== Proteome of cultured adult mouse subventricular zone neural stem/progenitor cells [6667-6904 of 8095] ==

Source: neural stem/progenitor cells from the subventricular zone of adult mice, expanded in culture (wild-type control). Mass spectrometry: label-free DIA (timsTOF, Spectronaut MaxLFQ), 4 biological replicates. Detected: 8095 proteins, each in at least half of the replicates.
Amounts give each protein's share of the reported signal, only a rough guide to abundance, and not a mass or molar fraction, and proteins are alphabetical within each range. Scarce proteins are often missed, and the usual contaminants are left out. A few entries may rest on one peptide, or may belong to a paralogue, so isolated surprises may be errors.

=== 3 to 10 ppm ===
* Adgre5
* Agtpbp1
* Ammecr1
* Anxa1
* Aph1a
* Atxn1l
* Bloc1s6
* Brca2
* Btbd1
* Cacng4
* Calcoco1
* Cavin1
* Cdh10
* Chst14
* Cntrl
* Cntrob
* Csgalnact1
* D8Ertd738e
* Dgcr2
* Eaf1
* Eapp
* Eda2r
* Fgd3
* Fzd1
* Hdac10
* Ift80
* Ireb2
* Isoc2a
* Katnip
* Kcnj10
* Mamld1
* Map3k11
* Mapk11
* Mras
* Mt-Cyb
* Nfkbia
* Nucks1
* Pabir1
* Pacsin1
* Pcdhb18
* Pde4d
* Pinx1
* Polr2f
* Ppdpf
* Ppfibp1
* Pstk
* Pttg1
* Uncharacterized protein C15orf39 homolog (Q3TEI4)
* Rai14
* Rapgef3
* Rbmx2
* Recql5
* Rps6ka6
* Sec22a
* Sh2d7
* Sipa1l1
* Slain1
* Slc30a6
* Slx4
* Snx16
* Stox2
* Suco
* Syvn1
* Tbc1d7
* Tepsin
* Tet2
* Them4
* Tmem115
* Trim37
* Tub
* Usp33
* Wdr19
* Wdsub1
* Whr1
* Wnk3
* Zcchc14
* Zfand2b
* Znf524

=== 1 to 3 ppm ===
* Accs
* Adarb1
* Adat2
* Anapc10
* Angpt2
* Ankrd39
* Ap4s1
* Apobec3
* Arhgap39
* Arl4c
* Arl6ip4
* Atg12
* Auts2
* Axin1
* Bard1
* Bcl2l11
* Bicra
* Bola3
* Brip1
* Btg2
* C2cd3
* Cacnb3
* Cc2d2a
* Ccdc117
* Ccdc28b
* Ccdc61
* Cenph
* Cnst
* Cpeb2
* Cript
* Cry1
* Crybg3
* Cxxc5
* D3Ertd751e
* Dcun1d4
* Def8
* Depdc5
* Efemp2
* Elfn1
* Fam222b
* Fbxl3
* Fbxo9
* Fem1c
* Fgfrl1
* Fmn2
* Foxg1
* Gemin7
* Gen1
* Gid4
* Grhl3
* Hdac7
* Hook1
* Hps6
* Ice2
* Ikzf2
* Ing2
* Jag1
* Kcnj16
* Kiaa0513
* Lnx2
* Lrp12
* Lrrc8d
* Lto1
* Mamdc2
* Mcfd2
* Mcm8
* Med20
* Mex3c
* Mical2
* Mier3
* Mob2
* Mon1a
* mt-Co3
* Mtcl1
* Mtrfr
* Myd88
* Nexn
* Nherf2
* Niban1
* Npr1
* Nudt13
* Ostm1
* Oxld1
* P3h2
* Pam
* Pdzrn3
* Pex10
* Pgm2l1
* Plekha1
* Polk
* Pomk
* Pop7
* Ppp1r11
* Prkag2
* Prodh
* Psenen
* Pwwp3a
* Uncharacterized protein C3orf38 homolog (Q3TTL0)
* Rab11fip2
* Rassf8
* Rbck1
* Reep6
* Rfxap
* Rhbdd1
* Rnf141
* Rnf169
* Rogdi
* Sdc1
* Sema5b
* Setd5
* Sez6
* Sh3bgrl3
* Sh3bp5l
* Sirt7
* Slc23a2
* Slc31a1
* Slc35a3
* Slc37a2
* Snupn
* Snx19
* Sox13
* Spidr
* Ss18l2
* Suv39h2
* Svop
* Sybu
* Tafazzin
* Tank
* Tle1
* Tmco6
* Tmed8
* Tmem128
* Tmem176a
* Tmem230
* Tmem70
* Tnfaip6
* Tomm20
* Trnau1ap
* Tspan9
* Tusc2
* Txlnb
* Ubn1
* Ubn2
* Usp20
* Vasn
* Vcpkmt
* Wdr20
* Wdr53
* Yif1a
* Zbtb7a
* Zcchc10
* Zcchc2
* Znf142
* Znf280d
* Znf32
* Znf354c
* Znf451
* Znf536
* Znf574
* Znf608